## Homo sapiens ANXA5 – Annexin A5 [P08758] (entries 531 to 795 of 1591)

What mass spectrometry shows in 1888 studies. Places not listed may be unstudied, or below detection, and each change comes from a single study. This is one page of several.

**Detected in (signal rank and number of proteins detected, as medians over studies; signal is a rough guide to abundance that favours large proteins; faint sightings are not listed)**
• GSC456 glioblastoma stem cells; rank 200 of 7000 (1 study)
• pancreatic duct-like organoids; rank 170 of 5200 (2 studies, 12 to 340)
• mammary gland; rank 75 of 950 (1 study)
• CA1 region of hippocampus; rank 180 of 5300 (1 study)
• iPSC-derived cardiomyocytes; rank 170 of 4600 (8 studies, middle half 140 to 280)
• umbilical artery; rank 55 of 500 (1 study)
• DLD-1 cells; rank 160 of 4200 (8 studies, middle half 110 to 200)
• colorectal cancer organoids; rank 170 of 4600 (4 studies, 74 to 210)
• LN-18 cells; rank 120 of 2300 (1 study)
• PEO1 cells; rank 200 of 6300 (1 study)
• neutrophils; rank 130 of 2900 (5 studies, 85 to 160)
• activated CD4+ T cells; rank 150 of 3400 (1 study)
• duodenum; rank 92 of 1300 (2 studies, 57 to 130)
• skin organoid epidermis; rank 210 of 7100 (1 study)
• iPSC-derived cardiomyocyte differentiation culture; rank 170 of 4400 (1 study)
• CFPAC-1 cells; rank 120 of 2200 (2 studies, 81 to 160)
• HEK293A cells; rank 170 of 4400 (1 study)
• kidney; rank 130 of 2700 (10 studies, middle half 88 to 180)
• NP/inner annulus fibrosus; rank 81 of 990 (1 study)
• iPSC-derived podocytes; rank 150 of 3400 (1 study)
• tear fluid; rank 120 of 2100 (8 studies, middle half 83 to 140)
• MD55A3 cells; rank 230 of 7700 (1 study)
• skull bone marrow; rank 170 of 4300 (1 study)
• peripheral nerve; rank 55 of 450 (1 study)
• lung microvascular endothelial cells; rank 180 of 4600 (1 study)
• osteosarcoma cells; rank 220 of 7100 (1 study)
• right atrium; rank 190 of 5200 (2 studies, 120 to 260)
• JeKo-1 cells; rank 200 of 5500 (1 study)
• HFE145 cells; rank 130 of 2400 (1 study)
• cervical squamous cell carcinoma cells; rank 210 of 6300 (1 study)
• cancer cell lines; rank 220 of 6900 (2 studies, 160 to 290)
• NCH82 cells; rank 140 of 2600 (1 study)
• A549 cells (Homo sapiens with Simian adenovirus Y25 with Severe acute respiratory syndrome coronavirus 2); rank 210 of 6400 (1 study)
• anus; rank 140 of 2600 (1 study)
• gingival crevicular fluid; rank 80 of 880 (1 study)
• LNCaP cells; rank 190 of 5000 (8 studies, middle half 140 to 230)
• MDA-MB-468 cells; rank 200 of 5600 (5 studies, 110 to 260)
• pelvis bone marrow; rank 200 of 5500 (1 study)
• vertebral bone; rank 52 of 360 (1 study)
• Expi293F cells; rank 160 of 3400 (1 study)
• Calu-3 cells; rank 240 of 7400 (2 studies, 59 to 420)
• mammary epithelial and breast cancer cell lines; rank 180 of 4300 (1 study)
• diffuse intrinsic pontine glioma cells; rank 140 of 2600 (1 study)
• myocardium; rank 150 of 2800 (1 study)
• CHME3 cells; rank 170 of 3800 (1 study)
• blood neutrophils; rank 160 of 3500 (10 studies, middle half 140 to 260)
• bone marrow leukemic blasts; rank 130 of 2200 (1 study)
• MM6 cells; rank 220 of 5900 (1 study)
• gastric cancer cell lines; rank 240 of 7500 (1 study)
• SW480 cells; rank 230 of 6500 (9 studies, middle half 210 to 300)
• white blood cells; rank 130 of 2100 (2 studies, 54 to 200)
• A549-ACE2 cells (Homo sapiens with Severe acute respiratory syndrome coronavirus 2); rank 220 of 5700 (3 studies, 210 to 260)
• alveolar type 2 epithelial cells; rank 140 of 2600 (1 study)
• thrombus; rank 120 of 1800 (2 studies, 78 to 160)
• bone marrow plasma cells; rank 200 of 4900 (2 studies, 110 to 290)
• Huh7 cells (Homo sapiens with SARS coronavirus); rank 230 of 6500 (1 study)
• Flp-In T-REx 293 cells; rank 260 of 8300 (1 study)
• left ventricle; rank 210 of 5000 (5 studies, 43 to 260)
• neural retina; rank 83 of 810 (1 study)
• Ewing sarcoma cells; rank 250 of 7300 (1 study)
• H1299 cells; rank 250 of 7300 (3 studies, 180 to 360)
• VL-17A cells; rank 230 of 6100 (1 study)
• lymphoma cell lines; rank 280 of 9100 (1 study)
• dentate gyrus; rank 210 of 4900 (1 study)
• RS4;11 cells; rank 230 of 5800 (1 study)
• jejunal mucosa; rank 240 of 6400 (1 study)
• PANC-1 and stellate cell co-culture; rank 140 of 2200 (1 study)
• iPSC-derived neurons; rank 250 of 6800 (6 studies, 36 to 600)
• mammary xenograft tumor (Homo sapiens with Mus musculus); rank 270 of 8100 (1 study)
• iPSC-derived neuronal cells; rank 260 of 7600 (1 study)
• transplanted colon organoids; rank 210 of 4700 (1 study)
• induced pluripotent stem cells; rank 250 of 6700 (19 studies, middle half 120 to 300)
• VCaP cells; rank 240 of 6300 (2 studies, 110 to 370)
• A549-ACE2 cells; rank 230 of 5700 (3 studies, 220 to 310)
• SD-1 cells; rank 230 of 5700 (1 study)
• A549-ACE2 cells (Homo sapiens with Severe acute respiratory syndrome-related coronavirus); rank 230 of 5700 (1 study)
• JSQ-3 cells; rank 170 of 3300 (1 study)
• H9 embryonic stem cells; rank 210 of 4600 (1 study)
• SW1463 cells; rank 280 of 8600 (1 study)
• HEK293 cells; rank 220 of 5300 (54 studies, middle half 160 to 310)
• SH-SY5Y cells; rank 260 of 7000 (15 studies, middle half 100 to 420)
• HK-2 cells (Homo sapiens with Severe acute respiratory syndrome coronavirus 2); rank 200 of 4300 (1 study)
• KMS-34 cells; rank 210 of 4700 (1 study)
• SCC13 cells; rank 210 of 4400 (1 study)
• Huh7 xenograft tumor (Homo sapiens with Mus musculus); rank 210 of 4400 (1 study)
• NCI-H1568 cells; rank 270 of 7200 (1 study)
• 22Rv1 cells; rank 220 of 5100 (9 studies, middle half 130 to 270)
• OPM-2 cells; rank 280 of 8100 (1 study)
• MO3.13 cells; rank 140 of 1800 (4 studies, 89 to 220)
• substantia nigra; rank 180 of 3200 (4 studies, 49 to 250)
• urothelial cells; rank 280 of 7500 (1 study)
• annulus fibrosus; rank 32 of 100 (1 study)
• urothelial cells (Homo sapiens with BK polyomavirus); rank 280 of 7500 (1 study)
• nucleus pulposus; rank 68 of 450 (2 studies, 37 to 100)
• abdominal aorta; rank 79 of 600 (1 study)
• colon goblet cells; rank 270 of 6800 (1 study)
• H1944 cells; rank 170 of 2700 (1 study)
• seminal plasma; rank 39 of 140 (1 study)
• distal colon; rank 130 of 1600 (1 study)
• epidermis; rank 150 of 2100 (4 studies, 100 to 200)
• tonsil; rank 200 of 3600 (2 studies, 170 to 220)
• kidney cortex; rank 180 of 3100 (3 studies, 120 to 280)
• OCI-AML5 cells; rank 250 of 5900 (1 study)
• gingival crevicular fluid (Homo sapiens with microbial community); rank 160 of 2500 (1 study)
• AMO-1 cells; rank 210 of 3900 (2 studies, 130 to 290)
• HAP1 cells; rank 280 of 7000 (12 studies, middle half 230 to 450)
• AML blasts; rank 250 of 5800 (2 studies, 140 to 360)
• tear fluid and conjunctival cells; rank 110 of 1100 (1 study)
• iPS cells; rank 190 of 3400 (5 studies, 120 to 220)
• dorsolateral prefrontal cortex; rank 180 of 2800 (1 study)
• medulla oblongata; rank 180 of 2900 (1 study)
• double-positive cells; rank 260 of 5800 (1 study)
• midbrain organoids; rank 220 of 4400 (2 studies, 110 to 340)
• tumor; rank 270 of 6200 (1 study)
• HEK293T cells; rank 240 of 5100 (48 studies, middle half 130 to 320)
• CHLA-266 cells; rank 180 of 2700 (1 study)
• prostate tumor xenograft; rank 130 of 1500 (1 study)
• A431/CCKBR cells; rank 200 of 3500 (1 study)
• perirhinal cortex; rank 240 of 4900 (1 study)
• white matter; rank 150 of 2000 (6 studies, 49 to 570)
• entorhinal cortex; rank 240 of 4800 (1 study)
• TIG-3 cells; rank 280 of 6700 (1 study)
• MCF7 cells; rank 220 of 4000 (38 studies, middle half 140 to 340)
• palmar fascia; rank 44 of 160 (1 study)
• gingiva; rank 130 of 1400 (1 study)
• NCI-H929 cells; rank 320 of 8500 (1 study)
• H1975 cells; rank 190 of 3000 (1 study)
• prostate cancer cells; rank 240 of 4500 (4 studies, 59 to 740)
• liver; rank 240 of 4700 (21 studies, middle half 180 to 290)
• type 2 skeletal muscle fibers; rank 150 of 1900 (1 study)
• striatum; rank 100 of 840 (1 study)
• A549 cells (Homo sapiens with Human adenovirus C serotype 5); rank 260 of 5600 (1 study)
• T-REx-293 cells; rank 300 of 7100 (2 studies, 290 to 310)
• CD4+ T cells; rank 180 of 2700 (5 studies, 160 to 1600)
• Huh1 cells; rank 270 of 5900 (2 studies, 180 to 370)
• articular cartilage middle zone; rank 37 of 110 (1 study)
• C-28/I2 cells; rank 220 of 3800 (1 study)
• iPSC-derived midbrain progenitor cells; rank 290 of 6700 (1 study)
• T47D cells; rank 230 of 4300 (8 studies, middle half 100 to 310)
• semen; rank 96 of 720 (1 study)
• tooth dentine; rank 39 of 120 (1 study)
• right atrial appendage; rank 230 of 3900 (1 study)
• low-density neutrophils; rank 210 of 3200 (1 study)
• kidney perfusate; rank 65 of 310 (1 study)
• breast cell lines; rank 180 of 2300 (1 study)
• CD8+ T cells; rank 180 of 2400 (4 studies, 96 to 200)
• SK-N-SH cells (Homo sapiens with Severe acute respiratory syndrome coronavirus 2); rank 250 of 4600 (1 study)
• iPSC-derived neural cells; rank 340 of 8300 (1 study)
• proximal colon; rank 150 of 1600 (1 study)
• interventricular septum; rank 270 of 5400 (1 study)
• articular cartilage deep zone; rank 37 of 99 (1 study)
• HMy2.C1R cells; rank 330 of 7700 (1 study)
• NB1 cells; rank 340 of 8300 (2 studies, 97 to 580)
• embryonic stem cells; rank 310 of 7100 (6 studies, 110 to 850)
• seminal vesicle; rank 160 of 1800 (1 study)
• naive T cells; rank 280 of 5400 (1 study)
• peritoneum; rank 68 of 320 (1 study)
• T cells; rank 230 of 3700 (7 studies, 24 to 620)
• iPSC-derived dopaminergic neurons; rank 360 of 8800 (1 study)
• primary hepatocytes; rank 270 of 4900 (3 studies, 170 to 340)
• proximal tubular epithelial cells; rank 300 of 6400 (1 study)
• PC-3 and PC-3M cells; rank 200 of 2600 (1 study)
• HL-60 cells; rank 260 of 4600 (6 studies, 180 to 2100)
• heart left ventricle; rank 210 of 3100 (5 studies, 150 to 330)
• KYSE-270 cells; rank 350 of 8300 (1 study)
• SNU-423 cells; rank 310 of 6600 (1 study)
• HPAC cells; rank 180 of 2200 (2 studies, 140 to 230)
• H441 cells; rank 340 of 7600 (3 studies, 130 to 1100)
• SW620 cells; rank 280 of 5000 (6 studies, 230 to 750)
• SNU-C5 cells (Homo sapiens with Escherichia coli); rank 370 of 9100 (1 study)
• CD3+ T cells; rank 220 of 3100 (1 study)
• lymph node perfusate; rank 150 of 1500 (1 study)
• HSMM-C3 cells; rank 250 of 4100 (1 study)
• OSU-CLL cells; rank 110 of 840 (1 study)
• Caco-2 cells (Homo sapiens with Severe acute respiratory syndrome coronavirus 2); rank 280 of 5200 (3 studies, 180 to 290)
• hippocampus; rank 250 of 4100 (4 studies, 190 to 450)
• esophagus; rank 210 of 2800 (6 studies, 32 to 310)
• ileal surface epithelium; rank 130 of 1100 (1 study)
• stool; rank 77 of 370 (1 study)
• HPDE cells; rank 200 of 2500 (1 study)
• MOLM-13 cells; rank 310 of 5800 (3 studies, 140 to 1100)
• terminal ileum; rank 160 of 1500 (1 study)
• iPSC-derived cortical neurons; rank 300 of 5500 (2 studies, 280 to 320)
• GP2d cells; rank 320 of 6200 (1 study)
• 293T cells; rank 300 of 5400 (2 studies, 110 to 480)
• cerebellum; rank 250 of 3700 (5 studies, 140 to 360)
• cerebral arteries; rank 84 of 430 (1 study)
• ABC-1 cells; rank 240 of 3300 (1 study)
• HSC-6 cells; rank 230 of 3200 (1 study)
• HPAF-II cells; rank 210 of 2700 (3 studies, 150 to 260)
• subplate; rank 120 of 830 (1 study)
• AC16 cells (Homo sapiens with Severe acute respiratory syndrome coronavirus 2); rank 270 of 4400 (1 study)
• platelets; rank 230 of 3100 (7 studies, 170 to 540)
• hepatocyte spheroids; rank 240 of 3200 (3 studies, 120 to 260)
• naive B cells; rank 240 of 3300 (2 studies, 200 to 280)
• tubulointerstitium; rank 150 of 1300 (1 study)
• frontal cortex; rank 250 of 3500 (6 studies, 140 to 700)
• middle temporal gyrus; rank 240 of 3200 (1 study)
• sweat; rank 130 of 920 (2 studies, 120 to 130)
• MEG-01 cells; rank 360 of 7300 (2 studies, 160 to 560)
• HEK293T cells (Homo sapiens with Severe acute respiratory syndrome coronavirus 2); rank 310 of 5200 (1 study)
• conventional CD4+ T cells; rank 230 of 3000 (1 study)
• temporal cortex; rank 300 of 4800 (2 studies, 270 to 320)
• SUIT-2 cells; rank 200 of 2300 (2 studies, 160 to 250)
• sensorimotor cortex; rank 240 of 3200 (1 study)
• H1688 cells; rank 200 of 2200 (1 study)
• 1BR3-hTERT cells; rank 370 of 7400 (1 study)
• D283 Med cells; rank 420 of 9600 (1 study)
• SCaBER cells; rank 320 of 5400 (1 study)
• SK-BR-3 cells; rank 330 of 5600 (3 studies, 140 to 410)
• type 1 skeletal muscle fibers; rank 190 of 1900 (1 study)
• intestine; rank 220 of 2400 (2 studies, 140 to 290)
• HaCaT cells; rank 210 of 2200 (10 studies, middle half 200 to 240)
• liver microtissues; rank 160 of 1300 (1 study)
• SNU-C5 cells; rank 400 of 8000 (1 study)
• dental plaque (microbial community with Homo sapiens); rank 220 of 2500 (1 study)
• frontal lobe; rank 240 of 3000 (1 study)
• CD34+ bone marrow cells; rank 290 of 4100 (1 study)
• soleus muscle; rank 310 of 4700 (2 studies, 250 to 370)
• kidney organoids; rank 280 of 3800 (2 studies, 210 to 360)
• mural thrombus; rank 190 of 1700 (1 study)
• differentiated SH-SY5Y cells; rank 170 of 1300 (1 study)
• articular cartilage superficial zone; rank 51 of 120 (1 study)
• coronary artery; rank 140 of 880 (1 study)
• buccal epithelial cells; rank 98 of 440 (1 study)
• C1R cells; rank 220 of 2200 (1 study)
• HSB-2 cells; rank 270 of 3300 (1 study)
• heart; rank 230 of 2400 (6 studies, 97 to 300)
• esophageal epithelium; rank 240 of 2500 (1 study)
• LNCaP-abl cells; rank 210 of 1900 (1 study)
• RT-112 cells; rank 250 of 2600 (2 studies, 82 to 410)
• EOL-1 cells; rank 370 of 5900 (1 study)
• H292 cells; rank 200 of 1700 (1 study)
• lymph; rank 78 of 250 (1 study)
• left atrial appendage; rank 230 of 2200 (1 study)
• 293T cells (Homo sapiens with Severe acute respiratory syndrome coronavirus 2); rank 430 of 7600 (1 study)
• NUGC cells; rank 230 of 2200 (1 study)
• stratum corneum; rank 300 of 3500 (1 study)
• skeletal muscle; rank 230 of 2100 (17 studies, middle half 180 to 360)
• MCF7 and T47D cells; rank 430 of 7400 (1 study)
• LP-1 cells; rank 450 of 8100 (1 study)
• Capan-2 cells; rank 250 of 2400 (3 studies, 140 to 260)
• leukemic stem/progenitor cells; rank 450 of 7800 (1 study)
• BxPC-3 cells; rank 270 of 2800 (4 studies, 95 to 300)
• cerebral cortex; rank 350 of 4600 (6 studies, 85 to 970)
• iPSC-derived neural stem cells (Homo sapiens with Dengue virus); rank 200 of 1500 (1 study)
• Patu-T cells; rank 280 of 2800 (1 study)
• OCI-AML2 cells; rank 380 of 5200 (2 studies, 310 to 460)
• Huh7 cells (Homo sapiens with Zika virus); rank 220 of 1800 (1 study)
• MIA PaCa-2 cells; rank 370 of 5000 (12 studies, middle half 230 to 610)
• PLB-985 cells; rank 410 of 5900 (1 study)
• Huh7 cells (Homo sapiens with Severe acute respiratory syndrome coronavirus 2); rank 410 of 5900 (2 studies, 360 to 460)
• SF188 cells; rank 280 of 2800 (1 study)
• K562 cells; rank 410 of 5900 (23 studies, middle half 350 to 660)
• Huh7 cells (Homo sapiens with MERS coronavirus); rank 450 of 6900 (1 study)
• premotor cortex; rank 330 of 3700 (1 study)
• LS180 cells; rank 560 of 11000 (1 study)
• HEL92.1.7 cells; rank 410 of 5800 (1 study)
• U1 cells (Homo sapiens with Human immunodeficiency virus 1); rank 440 of 6400 (1 study)
• CuFi-5 cells; rank 330 of 3700 (1 study)
• glioblastoma stem cells; rank 300 of 2900 (2 studies, 66 to 530)
• jaw bone; rank 75 of 190 (1 study)
• SEM cells; rank 500 of 8100 (1 study)
• A431 cells; rank 440 of 6200 (4 studies, 99 to 1300)
• Huh7 cells (Homo sapiens with Poliovirus); rank 240 of 1800 (1 study)